## Homo sapiens PIGL (N-acetylglucosaminyl-phosphatidylinositol de-N-acetylase)

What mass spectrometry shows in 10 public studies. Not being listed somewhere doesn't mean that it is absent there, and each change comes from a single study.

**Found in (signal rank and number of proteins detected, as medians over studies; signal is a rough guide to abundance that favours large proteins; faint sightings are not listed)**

- PSN1 cells	#2500 of 8900 (1 study)

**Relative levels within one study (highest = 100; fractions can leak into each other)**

- MCF7 cells 100, BT-549 cells 81, HCC1569 cells 46, HCC70 cells 44, down to SK-BR-3 cells 28
- MDA-MB-157 cells 100, HCC1143 cells 83, CAL-51 cells 70, MCF7 cells 61, down to T47D cells 44

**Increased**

- riboflavin-deficient vs 1 µM riboflavin medium, 144 h [human A375 melanoma cells]: 1.8-fold (n=5)
- hypoxia (1% O2, 1 week) vs normoxia (21% O2) [human HEK293 wild-type cells]: 4.3-fold (n=3)
- Inflachromene (5 days) vs untreated [proliferative early-passage human IMR90 lung fibroblasts]: 2.1-fold (n=3)
- compound T (48 h) vs DMSO [human LNCaP cells]: 1.7-fold (n=3)
- compound T (48 h) vs DMSO [human PC3 cells]: 1.6-fold (n=3)
- rosiglitazone vs DMSO (8 days) [in vitro differentiated human SGBS adipocytes]: 1.8-fold (n=3)
- 10 µM TBBPA vs DMSO (8 days) [in vitro differentiated human SGBS adipocytes]: 1.5-fold (n=4)

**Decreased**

- embryoid body differentiation vs undifferentiated stem cells [embryoid bodies differentiated from human HS980 embryonic stem cells vs human HS980 embryonic stem cells]: 1.5-fold (n=3)
- CAVIN1 knockdown vs non-targeting control siRNA [human HT-29 colorectal adenocarcinoma cells]: 1.5-fold (n=6)

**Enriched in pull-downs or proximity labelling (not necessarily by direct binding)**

- 673A-Ald probe pull-down vs DMSO no-probe control [streptavidin pull-downs from human cells with doxycycline-induced NRAS Q61R expression after 14 days of senescence induction]: quantified only in 673A-Ald probe (n=4)